## Sus scrofa ZNF185 (Zinc finger protein 185 with LIM domain) [A0A5G2R6D8]

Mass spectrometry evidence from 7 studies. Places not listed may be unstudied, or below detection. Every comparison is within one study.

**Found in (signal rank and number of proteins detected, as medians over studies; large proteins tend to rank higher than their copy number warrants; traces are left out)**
lung | #1300 of 4600 (1 study)
lung | #1300 of 4200 (2 studies, 450 to 2200)
lung lower lobe | #1300 of 3200 (1 study)
lung upper lobe | #1300 of 2900 (1 study)
anterior pituitary cells | #3100 of 6400 (1 study)
pancreatic ductal organoids | #4000 of 8300 (1 study)
longissimus dorsi muscle | #3500 of 5100 (1 study)